## Mus musculus Nipa1, Magnesium transporter NIPA1

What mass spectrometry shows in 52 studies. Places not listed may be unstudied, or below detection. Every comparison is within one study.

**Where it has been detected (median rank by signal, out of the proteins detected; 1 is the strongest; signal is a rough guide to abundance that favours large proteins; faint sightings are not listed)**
• MIN6 cells — #1700 of 8300 (1 study)
• primary neurons — #2700 of 9200 (1 study)
• dorsal root ganglion — #3200 of 7900 (3 studies, 2600 to 3600)
• dentate gyrus — #2500 of 4700 (1 study)
• mixed forebrain culture — #2300 of 3300 (1 study)
• cortex — #3400 of 6700 (1 study)
• cerebral cortex — #3500 of 6800 (4 studies, 2900 to 3900)
• corpus callosum — #2900 of 4500 (1 study)
• hypothalamus — #3700 of 6700 (2 studies, 2700 to 4700)
• brain — #3700 of 6800 (12 studies, middle half 3000 to 4000)
• hippocampus — #3600 of 6300 (8 studies, middle half 3200 to 4100)
• hippocampal neurons — #4000 of 7300 (2 studies, 3800 to 4100)
• cerebellum — #4000 of 7000 (2 studies, 3700 to 4300)
• striatum — #4000 of 6700 (2 studies, 3200 to 4800)
• astrocytes — #4200 of 6200 (1 study)
• sciatic nerve — #4500 of 7100 (2 studies)
• embryonic fibroblasts — #5000 of 8800 (1 study)
• brain endothelial cells — #4600 of 7200 (1 study)
• microglia — #4700 of 7000 (1 study)
• forebrain — #5000 of 7600 (1 study)
• lung — #5600 of 8800 (2 studies, 5000 to 6300)

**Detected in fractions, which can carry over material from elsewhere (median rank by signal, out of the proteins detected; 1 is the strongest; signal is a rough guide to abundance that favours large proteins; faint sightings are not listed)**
• small intestinal epithelial cells, membranes — #1500 of 6400 (1 study)

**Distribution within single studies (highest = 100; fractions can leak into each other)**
• dorsal root ganglion 100, dorsal spinal cord 65, sciatic nerve 40

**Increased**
• Compound 27 Elovl1 inhibitor (7 days) vs vehicle — membrane fraction of bone marrow cells from INR leukemic mice co-cultured with bone marrow endothelial cells — 1.6× (n=3)
• Fa2h knockout vs wild type, at 13 months of age — myelin purified from brains of mice — 1.4× (n=3)
• 4 weeks vs 1 week of age — brain of C57BL/6J mice — 1.7× (n=9)
• CYLD-deficient vs wild-type, day 4 of reprogramming — mouse embryonic fibroblasts and early iPSC colonies during reprogramming with Yamanaka factors — 1.5× (n=3)
• high-fat diet in low responders vs control diet — subcutaneous white adipose tissue of adult male C57BL/6 mice — 2.8× (n=5)

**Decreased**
• day 3 vs day 0 of reprogramming, CYLD-deficient — mouse embryonic fibroblasts and early iPSC colonies during reprogramming with Yamanaka factors — 1.7× (n=3)

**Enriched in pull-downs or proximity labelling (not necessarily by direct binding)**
• light irradiation (100 mA) vs no light — biotin-labeled proteins enriched from mouse cerebellum after in vivo photo-proximity labeling with GRID2 nanobody Nb381-DBF and labeling reagent 3 (Hyd-PEG4-dBt) — 2× (n=2)
• Nb381-DBF (GRID2-targeted) vs MBF-COOH photosensitizer — biotin-labeled proteins enriched from mouse cerebellum after in vivo photo-proximity labeling with labeling reagent 2 — quantified only in Nb381-DBF (n=2)

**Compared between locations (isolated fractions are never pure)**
• brain capillary fraction vs whole brain lysate — Mus musculus — 3.2× lower (n=4)
• dorsal spinal cord vs dorsal root ganglia — Mus musculus — 1.5× lower (n=6)
• kidney vs brain — Mus musculus — 8.1× lower (n=2)
• liver vs brain — Mus musculus — 16× lower (n=2)